## PI 38:2

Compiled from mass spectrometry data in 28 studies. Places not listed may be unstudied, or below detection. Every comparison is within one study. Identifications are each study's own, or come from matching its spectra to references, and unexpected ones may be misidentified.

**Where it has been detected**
  liver (Mus musculus)	4 studies
  heart (Mus musculus)	3 studies
  kidney (Mus musculus)	2 studies
  skeletal muscle (Mus musculus)	2 studies
  testis (Mus musculus)	2 studies
  blood serum (Mus musculus)	2 studies
  brain (Mus musculus)	2 studies
  blood plasma (Canis lupus familiaris)	1 study
  HEK293 cells (Homo sapiens)	1 study
  blood plasma (Homo sapiens)	1 study
  Huh-7 Lok cells (Homo sapiens)	1 study
  BT-549 cells (Homo sapiens)	1 study
  22Rv1 cells (Homo sapiens)	1 study
  BE(1)N cells (Homo sapiens)	1 study
  BE(2) cells (Homo sapiens)	1 study
  CHLA-122 cells (Homo sapiens)	1 study
  CHLA-136 cells (Homo sapiens)	1 study
  CHLA-15 cells (Homo sapiens)	1 study
  CHLA-20 cells (Homo sapiens)	1 study
  COG-N-144 cells (Homo sapiens)	1 study
  COG-N-145 cells (Homo sapiens)	1 study
  brain organoids (Homo sapiens)	1 study
  HEK293T cells (Homo sapiens)	1 study
  A375 cells (Homo sapiens)	1 study
  HCT116 spheroids (Homo sapiens)	1 study
  HT-29 spheroids (Homo sapiens)	1 study
  adrenal gland (Mus musculus)	1 study
  brown adipose tissue (Mus musculus)	1 study
  ear skin (Mus musculus)	1 study
  small intestine (Mus musculus)	1 study
  epididymal adipose tissue (Mus musculus)	1 study
  cerebral cortex (Mus musculus)	1 study
  RAW264.7 cells (Mus musculus)	1 study
  colon (Mus musculus)	1 study
  spleen (Mus musculus)	1 study
  white adipose tissue (Mus musculus)	1 study
  cortical neurons (Mus musculus)	1 study
  activated B cells (Mus musculus)	1 study
  CH12 cells (Mus musculus)	1 study
  spinal cord (Mus musculus)	1 study
  Neuro2A cells (Mus musculus)	1 study
  liver tumor (Mus musculus)	1 study
  embryonic cerebral cortex (Mus musculus)	1 study
  embryonic brain hemisphere (Mus musculus)	1 study

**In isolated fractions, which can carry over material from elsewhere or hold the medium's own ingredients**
  corpus luteum, lipid droplets (Bos taurus)	1 study
  RAW264.7 cells, dense microsomes (Mus musculus)	1 study
  RAW264.7 cells, mitochondria (Mus musculus)	1 study
  RAW264.7 cells, nucleus (Mus musculus)	1 study
  RAW264.7 cells, plasma membrane (Mus musculus)	1 study
  gastrocnemius muscle, mitochondria (Rattus norvegicus)	1 study

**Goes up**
  Fads2 knockout vs wild type — adrenal gland of 8-10 week old male C57BL/6J mice — 20x (n=3)
  tetracosactide (25 weeks) vs before treatment — blood plasma of fasted adult Beagle dogs in the tetracosactide study — 3.3x (n=6)
  Fads2 knockout vs wild type — brown adipose tissue of 8-10 week old male C57BL/6J mice — 5.3x (n=3)
  aged (112 weeks) vs young (8 weeks) — cerebral cortex of male C57BL/6J mice — 3.4x (n=5)
  Fads2 knockout vs wild type — ear skin of 8-10 week old male C57BL/6J mice — 2.1x (n=3)
  cerulenin (IC50, 48 h) vs control — human HCT 116 colorectal cancer spheroids — 1.6x (n=5)
  high fat diet vs control diet, in wild-type mice — heart of 75-day-old mice — 2.5x (n=8)
  CHCHD10 S55L mutant vs wild type, both on control diet — heart of 75-day-old mice — 3.4x (n=8)
  Fads2 knockout vs wild type — kidney of 8-10 week old male C57BL/6J mice — 4.7x (n=3)
  Fads2 knockout vs wild type — liver of 8-10 week old male C57BL/6J mice — 13x (n=3)
  aged (112 weeks) vs young (8 weeks) — liver of male C57BL/6J mice — 1.7x (n=5)
  high cholesterol/high fat diet vs normal diet, both wild type — thioglycollate-elicited peritoneal macrophages of male mice — 2.9x (n=9)
  high cholesterol/high fat diet vs normal diet, both Ldlr knockout — thioglycollate-elicited peritoneal macrophages of male mice — 2x (n=9)
  Fads2 knockout vs wild type — skeletal muscle of 8-10 week old male C57BL/6J mice — 16x (n=3)
  Fads2 knockout vs wild type — testis of 8-10 week old male C57BL/6J mice — 25x (n=3)

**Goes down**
  dominant-negative Twinkle (K320E) vs Cre control — in vitro LPS-activated splenic B cells from mice — 1.5x (n=7)
  Cre-positive (Myrf loss) vs Cre-negative, 6 weeks after tamoxifen — brain of Plp1-iCKO-Myrf mice — 1.8x (n=3)
  Cre-positive (Myrf loss) vs Cre-negative, 12 weeks after tamoxifen — brain of Plp1-iCKO-Myrf mice — 1.9x (n=5)
  Cre-positive (Myrf loss) vs Cre-negative, 18 weeks after tamoxifen — brain of Plp1-iCKO-Myrf mice — 1.6x (n=6)
  ACSL1 siRNA vs non-targeting siRNA, both with vehicle — human BT-549 breast cancer cells — 1.5x (n=3)
  Cre-positive (Myrf loss) vs Cre-negative, 12 weeks after tamoxifen — spinal cord of Plp1-iCKO-Myrf mice — 2.8x (n=5)
  Cre-positive (Myrf loss) vs Cre-negative, 18 weeks after tamoxifen — spinal cord of Plp1-iCKO-Myrf mice — 2.2x (n=8)

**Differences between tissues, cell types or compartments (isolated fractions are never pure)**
  liver vs brain — Mus musculus — 5.2x higher (n=3)